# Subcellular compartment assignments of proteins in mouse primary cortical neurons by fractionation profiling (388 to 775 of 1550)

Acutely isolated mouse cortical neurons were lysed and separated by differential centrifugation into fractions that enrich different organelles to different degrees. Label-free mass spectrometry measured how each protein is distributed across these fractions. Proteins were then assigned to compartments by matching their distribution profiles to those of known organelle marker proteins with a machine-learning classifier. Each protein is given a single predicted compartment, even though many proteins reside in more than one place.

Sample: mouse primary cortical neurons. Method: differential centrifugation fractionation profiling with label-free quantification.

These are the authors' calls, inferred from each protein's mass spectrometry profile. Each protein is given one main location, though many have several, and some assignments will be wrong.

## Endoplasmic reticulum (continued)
gene	note
Rbm12	UniProt gives nucleus
Rcn1	
Rcn2	
Rcn3	
Reep2	
Rint1	
Rpn1	
Rpn2	
Rrbp1	
Rtf1	UniProt gives nucleus and nucleoplasm
Sacm1l	
Scap	
Scd2	
Scfd2	
Sdf2	UniProt gives secreted
Sdf2l1	
Sec11a	
Sec22b	
Sec61a1	
Sec62	
Sec63	
Sel1l	
Selenof	
Selenon	
Selenos	
Serpinh1	
Sfrp1	UniProt gives secreted
Sgpl1	
Slc27a1	UniProt gives cell membrane and mitochondrion
Slc27a4	
Slc33a1	
Slc39a7	
Smap1	UniProt gives cell membrane
Smpd2	UniProt gives cell membrane
Snap29	UniProt gives cytoplasm and Golgi
Spast	
Spcs2	
Spcs3	
Sptlc1	
Sptlc2	
Sqle	
Srp54	
Srpra	
Ssr1	
Ssr3	
Ssr4	
Stim1	
Stim2	
Stt3a	
Stt3b	
Stx18	
Sumf2	
Syvn1	
Tapt1	UniProt gives cytoplasm and cytoskeleton
Tbl2	
Tecr	
Tenm3	UniProt gives cell membrane and cell projection
Tle3	UniProt gives nucleus
Tmcc1	
Tmco1	
Tmem131l	
Tmem132a	
Tmem33	
Tmem35a	
Tmem43	
Tmtc3	
Tmx1	
Tmx2	
Tmx3	
Tmx4	
Tor1a	
Tor1aip2	
Trp53i11	
Tusc3	
Txndc12	
Txndc5	
Tyw1	
Ubac2	
Ubxn4	
Ufl1	
Ufsp2	
Uggt1	
Use1	
Vapa	
Vapb	
Vezt	
Vma22	
Vmp1	
Vwa5a	
Wdr70	
Wwox	UniProt gives cytoplasm and nucleus
Xxylt1	
Zmpste24	
Zw10	
Zyx	UniProt gives cytoplasm and cytoskeleton

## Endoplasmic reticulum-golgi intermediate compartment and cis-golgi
symbol	note
Acsl6	
Bag2	
Bet1	
Cachd1	
Ergic2	
Ergic3	
Erp44	
Fv1	
Gosr2	
Hycc1	UniProt gives cytoplasm and cytosol
Lin7c	UniProt gives cell membrane and basolateral cell membrane
Lman2	
Nucb1	
Pycr3	UniProt gives cytoplasm
Rab12	
Rab18	
Rab1a	
Rab2a	
Rab2b	
Rab30	
Rab6b	
Rasal2	
Rer1	
Rhoa	UniProt gives cell membrane and cytoplasm
Scfd1	
Snd1	UniProt gives cytoplasm and nucleus
Stx17	
Stx5	
Surf4	
Tmed1	
Tmed10	
Tmed2	
Tmed4	
Tmed7	
Tmed9	
Tmem222	
Yif1b	

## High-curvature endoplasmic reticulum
- Lman1
- Reep3
- Retreg2
- Rtn3

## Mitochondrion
gene	note
Aars2	
Abat	
Abcb10	
Abcb7	
Abcb8	
Acaa2	
Acad8	
Acad9	
Acadl	
Acadm	
Acads	
Acadsb	
Acadvl	
Acat1	
Aco2	
Acot13	
Acot9/Acot10	
Acsf2	
Acsf3	
Acss1	
Adck1	
Afg3l1	
Afg3l2	
Agk	
Aifm1	
Ak2	
Ak3	
Ak4	
Akap1	
Akr7a2	
Aldh18a1	
Aldh1b1	
Aldh1l2	
Aldh2	
Aldh4a1	
Aldh5a1	
Aldh6a1	
Aldh7a1	
Aldh9a1	UniProt gives cytoplasm and cytosol
Ank1	UniProt gives cytoplasm and cytoskeleton
Apoo	
Apool	
Armc1	
Armc10	
Armcx2	
Atad1	
Atad3a	
Atp5f1a	
Atp5f1b	
Atp5f1c	
Atp5f1d	
Atp5if1	
Atp5me	
Atp5mf	
Atp5mg	
Atp5mk	
Atp5pb	
Atp5pd	
Atp5pf	
Atp5po	
Auh	
Bax	
Bckdha	
Bckdhb	
Bckdk	
Bcl2l13	
Bcs1l	
Bdh1	
Bnip3l	
Bola1	
Bphl	
C1qbp	
Cars2	
Cbr4	
Ccdc51	
Ccdc90b	
Cdk5rap2	UniProt gives cytoplasm and cytoskeleton
Cend1	UniProt gives membrane
Cep120	UniProt gives cytoplasm and cytoskeleton
Cep135	UniProt gives cytoplasm and cytoskeleton
Cep192	
Chchd3	
Chchd4	
Chchd6	
Cisd1	
Clpb	
Clpp	
Clpx	
Coa7	
Coq3	
Coq6	
Coq8b	
Coq9	
Cox17	
Cox20	
Cox4i1	
Cox5a	
Cox5b	
Cox6a1	
Cox6b1	
Cox6c	
Cox7a2	
Cpox	
Cpt1a	
Cpt2	
Crat	
Crocc	UniProt gives cytoplasm and cytoskeleton
Cs	
Cyc1	
Cycs	
Dap3	
Dars2	
Dbt	
Decr1	
Dhodh	
Diablo	
Dlat	
Dld	
Dlst	
Dnaja3	
Dnajc11	
Dtymk	
Ech1	
Echs1	
Eci1	
Ecsit	
Elac2	
Etfa	
Etfb	
Etfdh	
Ethe1	
Exd2	
Exog	
Fahd1	
Fahd2a	
Fam136a	
Fam162a	
Fars2	
Fastkd2	
Fastkd5	
Fdxr	
Fech	
Foxred1	
Fundc2	
Gatb	
Gatd3	
Gcat	
Gcdh	
Gcsh	
Gdap1l1	
Gfm1	
Gfm2	
Gk	
Gldc	
Glrx2	
Glud1	
Got2	
Gpd2	
Gpt2	
Grpel1	
Gsr	
Gstz1	UniProt gives cytoplasm
Gtpbp10	UniProt gives nucleus and nucleolus
Guf1	
Hadh	
Hadha	
Hadhb	
Hagh	
Hars2	
Hax1	
Hccs	
Hibadh	
Hibch	
Hint2	
Hk2	
Hmgcl	
Hsd17b10	
Hsd17b8	
Hsdl1	
Hspa9	
Hspd1	
Hspe1	
Htra2	
Iars2	
Idh2	
Idh3a	
Idh3b	
Idh3g	
Isca2	
Iscu	
Ivd	
Kgd4	
Kyat3	
L2hgdh	
Lactb	
Lap3	UniProt gives cytoplasm
Lars2	
Letm1	
Lonp1	
Lrpprc	
Man1a2	UniProt gives Golgi
Maoa	
Marchf5	
Mars2	
Mavs	
Mcat	
Mccc1	
Mccc2	
Mcu	
Mcur1	
Mdh2	
Mdm1	UniProt gives nucleus and cytoplasm
Me2	
Mecr	
Mfn1	
Mfn2	
Mgat2	UniProt gives Golgi
Micos13	
Micu1	
Mipep	
Mix23	
Mlycd	
Mmaa	
Mmut	
Mpc2	
Mpst	
Mrpl1	
Mrpl10	
Mrpl11	
Mrpl12	
Mrpl13	
Mrpl14	
Mrpl15	
Mrpl19	
Mrpl2	
Mrpl21	
Mrpl22	
Mrpl24	
Mrpl28	
Mrpl3	
Mrpl30	
Mrpl37	
Mrpl38	
Mrpl39	
Mrpl4	
Mrpl40	
Mrpl41	
Mrpl43	
Mrpl44	
Mrpl45	
Mrpl46	
Mrpl47	